## Septin7 Septin-7 in Rattus norvegicus [Q9WVC0]

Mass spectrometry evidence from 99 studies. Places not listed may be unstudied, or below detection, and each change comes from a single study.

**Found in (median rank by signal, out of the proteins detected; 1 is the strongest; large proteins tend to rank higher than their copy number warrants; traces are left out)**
hippocampus; rank 120 of 4200 (10 studies, middle half 100 to 170)
oligodendrocyte precursor cells; rank 120 of 3400 (1 study)
lateral septum; rank 120 of 3800 (1 study)
cardiac fibroblasts; rank 120 of 2800 (1 study)
trigeminal ganglion; rank 170 of 4800 (1 study)
neocortex; rank 140 of 3300 (1 study)
frontal cortex; rank 200 of 5800 (2 studies, 190 to 210)
medial amygdala; rank 190 of 4500 (1 study)
cerebellum molecular layer; rank 210 of 5100 (1 study)
brain; rank 180 of 3000 (8 studies, middle half 93 to 230)
cerebellar white matter; rank 240 of 4900 (1 study)
bone marrow mesenchymal stromal cells; rank 320 of 7300 (1 study)
spinal cord; rank 290 of 5500 (4 studies, 180 to 780)
lung; rank 280 of 5100 (3 studies, 200 to 330)
nucleus accumbens; rank 310 of 5900 (2 studies, 190 to 440)
cardiomyocyte-neuron co-culture; rank 220 of 2500 (1 study)
spinal dorsal horn; rank 210 of 1700 (1 study)
spleen; rank 270 of 2600 (1 study)
cerebral cortex; rank 330 of 3900 (1 study)
cultured neuronal cells; rank 430 of 6300 (1 study)
astrocytes; rank 260 of 2200 (2 studies, 190 to 330)
ovary; rank 290 of 2400 (1 study)
cardiomyocytes; rank 340 of 3000 (3 studies, 300 to 570)
cochlea; rank 320 of 2000 (1 study)
INS-1 cells; rank 530 of 5000 (1 study)
medial prefrontal cortex; rank 510 of 4500 (1 study)
cortical neurons; rank 460 of 3300 (2 studies, 230 to 680)
retina; rank 210 of 690 (1 study)
right ventricle; rank 280 of 1000 (1 study)
C6 cells; rank 290 of 1100 (2 studies, 250 to 340)
glomerulus; rank 720 of 6200 (1 study)
RCS cells; rank 580 of 3400 (1 study)
primitive heart tube; rank 920 of 7100 (1 study)
PC12 cells; rank 650 of 3600 (3 studies, 250 to 1000)
colon; rank 480 of 1800 (1 study)
atrial cardiomyocytes; rank 770 of 4400 (1 study)
submandibular gland; rank 810 of 4700 (1 study)
heart ventricle; rank 570 of 2100 (1 study)
NR8383 cells; rank 760 of 3700 (2 studies, 690 to 830)
INS-1 832/13 cells; rank 770 of 3200 (1 study)
heart primordium; rank 1100 of 7200 (1 study)
INS-1E cells; rank 1100 of 6300 (2 studies, 780 to 1400)
skeletal muscle; rank 740 of 2600 (2 studies, 690 to 800)
biotube graft; rank 620 of 1600 (1 study)
kidney tubules; rank 1200 of 5900 (1 study)
kidney; rank 1000 of 4000 (6 studies, 590 to 1500)
heart; rank 920 of 3200 (8 studies, middle half 710 to 1100)
testis; rank 940 of 3000 (4 studies, 590 to 1600)
bronchoalveolar lavage fluid; rank 650 of 1100 (1 study)
NR8383 macrophages; rank 710 of 1300 (1 study)
liver; rank 1200 of 3300 (10 studies, middle half 1000 to 1200)
heart left ventricle; rank 1300 of 3400 (3 studies, 920 to 1400)
neurointermediate lobe of pituitary; rank 4600 of 7000 (1 study)

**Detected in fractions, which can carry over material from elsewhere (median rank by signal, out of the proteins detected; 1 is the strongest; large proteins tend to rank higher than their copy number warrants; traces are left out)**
hippocampus, synaptoneurosomes; rank 44 of 3800 (1 study)
frontal cortex, synaptosomes; rank 140 of 6700 (1 study)
striatum, membranes; rank 110 of 2400 (1 study)
hippocampus, synaptosomes; rank 120 of 2100 (1 study)
cultured neurons, membranes; rank 130 of 2300 (1 study)
forebrain, nucleus; rank 92 of 850 (1 study)
PC12 cells, culture medium; rank 230 of 1600 (2 studies, 210 to 250)
prefrontal cortex, cytosol; rank 210 of 1200 (1 study)
cultured neuronal cells, culture medium; rank 350 of 2900 (1 study)
spermatids, manchette; rank 290 of 1700 (1 study)
brain, synaptic vesicles; rank 340 of 2300 (2 studies, 260 to 430)
INS-1E cells, cytoplasm; rank 730 of 6800 (1 study)

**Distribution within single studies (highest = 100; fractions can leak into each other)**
brain 100, lung 33, spleen 24, kidney 14, down to skeletal muscle 7
lung 100, kidney 39, skeletal muscle 37, testis 31
brain 100, kidney 18, testis 18, liver 12
fractions of INS-1E cells: cytoplasm 100, whole 37, nucleus 7, membranes 6

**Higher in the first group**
myocardial infarction vs sham operation, 15 days after operation, in heart tissue of rats: 2-fold (n=3)
15 days vs day of myocardial infarction, untreated, in heart tissue of rats: 2.1-fold (n=3)

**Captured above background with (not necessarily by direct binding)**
AKAP2 immunoprecipitation vs control IgG, in anti-AKAP2 immunoprecipitations from primary rat cardiac fibroblasts: 4.5-fold (n=3)

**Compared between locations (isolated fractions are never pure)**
synaptic vesicle fraction vs synaptosome fraction, in Rattus norvegicus brain: 2.8-fold lower (n=3)
brain vs liver, in Rattus norvegicus: 7.8-fold higher (n=3)
cardiac fibroblasts vs cardiomyocytes, in Rattus norvegicus: 2.4-fold higher (n=3)
defect callus with scaffold vs contralateral bone, non-diabetic rats, 21 days, in femoral bone tissue of rats: 1.4-fold higher (n=4)
defect callus with scaffold vs contralateral bone, diabetic rats, 21 days, in femoral bone tissue of rats: 1.4-fold higher (n=4)
cytoplasm vs total lysate, in Rattus norvegicus INS-1E cells: 2.2-fold higher (n=3)
membrane fraction vs total lysate, in Rattus norvegicus INS-1E cells: 6.6-fold lower (n=3)
nucleus vs total lysate, in Rattus norvegicus INS-1E cells: 5.4-fold lower (n=3)
kidney vs lung, in Rattus norvegicus: 2.2-fold lower (n=8, technical repeats)
tubules vs glomeruli, after ex vivo perifusion, in Rattus norvegicus: 2-fold lower (n=3)
liver vs brain, in Rattus norvegicus: 13-fold lower (n=8, technical repeats)
lung vs kidney, in Rattus norvegicus: 2.4-fold higher (n=4)
testis vs liver, both fresh frozen, in Rattus norvegicus: 1.8-fold higher (n=4)
testis vs liver, in Rattus norvegicus: 1.5-fold higher (n=3)

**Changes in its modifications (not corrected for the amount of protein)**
S422 phosphorylation (Q9WVC0): TPA vs untreated, in differentiated rat L6 myotubes: 15-fold higher (n=3)
S422 phosphorylation (Q9WVC0): hyperosmotic stress vs untreated, in differentiated rat L6 myotubes: 4.9-fold higher (n=3)
T425 phosphorylation (Q9WVC0): hyperosmotic stress vs untreated, in differentiated rat L6 myotubes: 2.8-fold lower (n=3)